# Hydrolase, alpha/beta hydrolase fold family (SAUSA300_0604), Staphylococcus aureus [A0A0H2XGC7]

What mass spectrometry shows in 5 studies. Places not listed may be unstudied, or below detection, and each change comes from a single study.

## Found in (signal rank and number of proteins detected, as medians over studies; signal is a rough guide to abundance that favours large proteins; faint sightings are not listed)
cultured cells  rank 810 of 1500 (5 studies, 670 to 920)

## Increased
cells of Staphylococcus aureus USA300 LAC grown in TSB; 16 h vs 3 h of growth: 1.5x (n=4)

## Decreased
Staphylococcus aureus USA300 Lac (JE2) cells; 6 µM L15 (5 h) vs DMSO: 6.8x (n=4)
Staphylococcus aureus USA300 JE2 cultures in BHI broth; cefazolin (16 µg/mL) vs untreated: 1.6x (n=3)